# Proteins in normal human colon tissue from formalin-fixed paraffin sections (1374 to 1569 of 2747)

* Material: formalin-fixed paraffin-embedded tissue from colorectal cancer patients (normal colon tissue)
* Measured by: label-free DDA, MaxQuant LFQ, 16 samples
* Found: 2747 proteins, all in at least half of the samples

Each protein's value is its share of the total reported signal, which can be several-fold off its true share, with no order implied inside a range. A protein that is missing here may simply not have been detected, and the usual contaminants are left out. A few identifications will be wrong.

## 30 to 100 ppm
* A8K6Q8 (Transferrin receptor protein 1)
* ABHD10 (Palmitoyl-protein thioesterase ABHD10, mitochondrial)
* ACAA1 (3-ketoacyl-CoA thiolase, peroxisomal)
* ACAD9 (Complex I assembly factor ACAD9, mitochondrial)
* ACADSB (Short/branched chain specific acyl-CoA dehydrogenase, mitochondrial)
* ACIN1 (Apoptotic chromatin condensation inducer in the nucleus)
* ACOT7 (Cytosolic acyl coenzyme A thioester hydrolase)
* ACTL6A (Actin-like protein 6A)
* ADK (Adenosine kinase)
* AGT (Angiotensinogen)
* AHCYL2 (Adenosylhomocysteinase 3)
* ANXA13 (Annexin)
* AP1M2 (AP-1 complex subunit mu-2)
* ARFIP1 (Arfaptin-1)
* ARPC1B (Actin-related protein 2/3 complex subunit 1B)
* ARRB1 (Beta-arrestin-1)
* ATP1B3 (Sodium/potassium-transporting ATPase subunit beta-3)
* ATP5PF (ATP synthase peripheral stalk subunit F6, mitochondrial)
* ATP6V1E1 (V-type proton ATPase subunit E 1)
* B4E1B2 (Serotransferrin)
* BCLAF1 (Bcl-2-associated transcription factor 1)
* BOLA2 (BolA-like protein 2)
* BZW2 (eIF5-mimic protein 1)
* CA12 (Carbonic anhydrase 12)
* CALB2 (Calretinin)
* CAPN5 (Calpain-5)
* CAPRIN1 (Caprin-1)
* CASP6 (Caspase-6)
* CBR3 (Carbonyl reductase [NADPH] 3)
* CC2D1A (Coiled-coil and C2 domain-containing protein 1A)
* CD59 (CD59 glycoprotein)
* CDK5RAP3 (CDK5 regulatory subunit-associated protein 3)
* CHMP4B (Charged multivesicular body protein 4b)
* CNN2 (Calponin-2)
* COA3 (Cytochrome c oxidase assembly factor 3 homolog, mitochondrial)
* COPS2 (COP9 signalosome complex subunit 2)
* CORO7 (Coronin-7)
* COX7A2 (Cytochrome c oxidase subunit 7A2, mitochondrial)
* CPPED1 (Serine/threonine-protein phosphatase CPPED1)
* CPSF6 (Cleavage and polyadenylation specificity factor subunit 6)
* CRK (Adapter molecule crk)
* CSDE1 (Cold shock domain-containing protein E1)
* CSNK1A1 (Casein kinase I isoform alpha)
* CST3 (Cystatin-C)
* CUL3 (Cullin-3)
* DCPS (m7GpppX diphosphatase)
* DGLUCY (D-glutamate cyclase, mitochondrial)
* DIAPH1 (Protein diaphanous homolog 1)
* DNAJB11 (DnaJ homolog subfamily B member 11)
* DNAJC11 (DnaJ homolog subfamily C member 11)
* DNAJC8 (DnaJ homolog subfamily C member 8)
* DTYMK (Thymidylate kinase)
* DUSP3 (Dual specificity protein phosphatase 3)
* DUT (Deoxyuridine 5'-triphosphate nucleotidohydrolase, mitochondrial)
* ECPAS (Proteasome adapter and scaffold protein ECM29)
* EIF1 (Eukaryotic translation initiation factor 1)
* EIF3K (Eukaryotic translation initiation factor 3 subunit K)
* EIF4E (Eukaryotic translation initiation factor 4E)
* EIF4G2 (Eukaryotic translation initiation factor 4 gamma 2)
* EIF5B (Eukaryotic translation initiation factor 5B)
* EML1 (Echinoderm microtubule-associated protein-like 1)
* EPB41L3 (Erythrocyte membrane protein band 4.1 like 3)
* ESYT2 (Extended synaptotagmin-2)
* FAHD1 (Oxaloacetate tautomerase FAHD1, mitochondrial)
* FLII (Protein flightless-1 homolog)
* FLOT2 (Flotillin-2)
* FUBP3 (Far upstream element-binding protein 3)
* GBP1 (Guanylate-binding protein 1)
* GCA (Grancalcin)
* GFM1 (Elongation factor G, mitochondrial)
* GGT5 (Glutathione hydrolase 5 proenzyme)
* GLRX3 (Glutaredoxin-3)
* GLS (Glutaminase kidney isoform, mitochondrial)
* GMFB (Glia maturation factor beta)
* GNA13 (Guanine nucleotide-binding protein subunit alpha-13)
* GOLM1 (Golgi membrane protein 1)
* GPNMB (Transmembrane glycoprotein NMB)
* H3C15 (Histone H3.2)
* H6PD (GDH/6PGL endoplasmic bifunctional protein)
* HCLS1 (Hematopoietic lineage cell-specific protein)
* HEBP1 (Heme-binding protein 1)
* HK2 (Hexokinase-2)
* HNMT (Histamine N-methyltransferase)
* HSP90AB2P (Putative heat shock protein HSP 90-beta 2)
* HSPB7 (Heat shock protein beta-7)
* HTATIP2 (Protein HTATIP2)
* IDE (Insulin-degrading enzyme)
* IDH3G (Isocitrate dehydrogenase [NAD] subunit gamma, mitochondrial)
* IMPA1 (Inositol monophosphatase 1)
* ITGA2 (Integrin alpha-2)
* ITGAV (Integrin alpha-V)
* ITIH5 (Inter-alpha-trypsin inhibitor heavy chain H5)
* KIF13B (Kinesin-like protein KIF13B)
* KLC4 (Kinesin light chain 4)
* L1CAM (Neural cell adhesion molecule L1)
* LAD1 (Ladinin-1)
* LGMN (Legumain)
* LYPLA1 (Acyl-protein thioesterase 1)
* LYZ (Lysozyme C)
* MAGOHB (Protein mago nashi homolog 2)
* MAP2K2 (Dual specificity mitogen-activated protein kinase kinase 2)
* MCCC1 (Methylcrotonoyl-CoA carboxylase subunit alpha, mitochondrial)
* MFAP2 (Microfibrillar-associated protein 2)
* MGST3 (Glutathione S-transferase 3, mitochondrial)
* MISP (Mitotic interactor and substrate of PLK1)
* MRPL37 (Large ribosomal subunit protein mL37)
* NAA15 (N-alpha-acetyltransferase 15, NatA auxiliary subunit)
* NAXD (ATP-dependent (S)-NAD(P)H-hydrate dehydratase)
* NAXE (NAD(P)H-hydrate epimerase)
* NCBP1 (Nuclear cap-binding protein subunit 1)
* NCLN (BOS complex subunit NCLN)
* NDUFA2 (NADH dehydrogenase [ubiquinone] 1 alpha subcomplex subunit 2)
* NDUFS5 (NADH dehydrogenase [ubiquinone] iron-sulfur protein 5)
* NDUFS8 (NADH dehydrogenase [ubiquinone] iron-sulfur protein 8, mitochondrial)
* NDUFV2 (NADH dehydrogenase [ubiquinone] flavoprotein 2, mitochondrial)
* NIT1 (Deaminated glutathione amidase)
* NME3 (Nucleoside diphosphate kinase 3)
* NMT1 (Glycylpeptide N-tetradecanoyltransferase 1)
* NOMO1/NOMO2/NOMO3 (BOS complex subunit NOMO1)
* NPTN (Neuroplastin)
* NUDT5 (ADP-sugar pyrophosphatase)
* OLFML1 (Olfactomedin-like protein 1)
* OXCT1 (Succinyl-CoA:3-ketoacid coenzyme A transferase 1, mitochondrial)
* PAFAH1B2 (Platelet-activating factor acetylhydrolase IB subunit alpha2)
* PDCD5 (Programmed cell death protein 5)
* PDIA5 (Protein disulfide-isomerase A5)
* PGM3 (Phosphoacetylglucosamine mutase)
* PLD3 (5'-3' exonuclease PLD3)
* PLGRKT (Plasminogen receptor (KT))
* PMPCA (Mitochondrial-processing peptidase subunit alpha)
* PPCS (Phosphopantothenate--cysteine ligase)
* PPP2R2A (Serine/threonine-protein phosphatase 2A 55 kDa regulatory subunit B alpha isoform)
* PRKAA1 (5'-AMP-activated protein kinase catalytic subunit alpha-1)
* PRKAG1 (5'-AMP-activated protein kinase subunit gamma-1)
* PRKRA (Interferon-inducible double-stranded RNA-dependent protein kinase activator A)
* PRMT5 (Protein arginine N-methyltransferase 5)
* PSMB7 (Proteasome subunit beta type-7)
* PSMD4 (26S proteasome non-ATPase regulatory subunit 4)
* PSMD9 (26S proteasome non-ATPase regulatory subunit 9)
* PSPC1 (Paraspeckle component 1)
* PTCD3 (Small ribosomal subunit protein mS39)
* PTPN6 (Tyrosine-protein phosphatase non-receptor type 6)
* PURA (Transcriptional activator protein Pur-alpha)
* Q2TUW9 (Lactotransferrin)
* RAB27A (Ras-related protein Rab-27A)
* RALGAPA2 (Ral GTPase-activating protein subunit alpha-2)
* RAP1A (Ras-related protein Rap-1A)
* RBM47 (RNA-binding protein 47)
* RCC1 (Regulator of chromosome condensation)
* RNASET2 (Ribonuclease T2)
* RNPS1 (RNA-binding protein with serine-rich domain 1)
* RPA1 (Replication protein A 70 kDa DNA-binding subunit)
* RPS6KA1 (Ribosomal protein S6 kinase alpha-1)
* S100A16 (Protein S100-A16)
* SARNP (SAP domain-containing ribonucleoprotein)
* SART3 (Spliceosome associated factor 3, U4/U6 recycling protein)
* SCCPDH (Saccharopine dehydrogenase-like oxidoreductase)
* SCGN (Secretagogin)
* SEC61A1 (Protein transport protein Sec61 subunit alpha isoform 1)
* SEPTIN8 (Septin-8)
* SF3A3 (Splicing factor 3A subunit 3)
* SH3GLB2 (Endophilin-B2)
* SLC26A3 (Chloride anion exchanger)
* SMARCC2 (SWI/SNF complex subunit SMARCC2)
* SNAP23 (Synaptosomal-associated protein 23)
* SNTB2 (Beta-2-syntrophin)
* SNX1 (Sorting nexin-1)
* SORBS3 (Vinexin)
* SRC (Proto-oncogene tyrosine-protein kinase Src)
* SRPRB (Signal recognition particle receptor subunit beta)
* SRRM2 (Serine/arginine repetitive matrix protein 2)
* SRRT (Serrate RNA effector molecule homolog)
* SSR1 (Translocon-associated protein subunit alpha)
* SVIL (Supervillin)
* SYNE2 (Nesprin-2)
* SYNGR2 (Synaptogyrin-2)
* TFG (Protein TFG)
* THBS1 (Thrombospondin-1)
* TMED4 (Transmembrane emp24 domain-containing protein 4)
* TMEM205 (Transmembrane protein 205)
* TMEM33 (Transmembrane protein 33)
* TMX1 (Thioredoxin-related transmembrane protein 1)
* TPMT (Thiopurine S-methyltransferase)
* TPPP3 (Tubulin polymerization-promoting protein family member 3)
* TPT1 (Translationally-controlled tumor protein)
* TRA2B (Transformer-2 protein homolog beta)
* TSNAX (Translin-associated protein X)
* UBE2L3/UBE2L5 (Ubiquitin-conjugating enzyme E2 L3)
* UBQLN1 (Ubiquilin-1)
* UFC1 (Ubiquitin-fold modifier-conjugating enzyme 1)
* UGT1A6 (UDP-glucuronosyltransferase 1A6)
* UGT2A3 (UDP-glucuronosyltransferase 2A3)
* USP9X (Ubiquitin carboxyl-terminal hydrolase 9X)
* UTRN (Utrophin)
* VPS13C (Intermembrane lipid transfer protein VPS13C)
* ZNF207 (BUB3-interacting and GLEBS motif-containing protein ZNF207)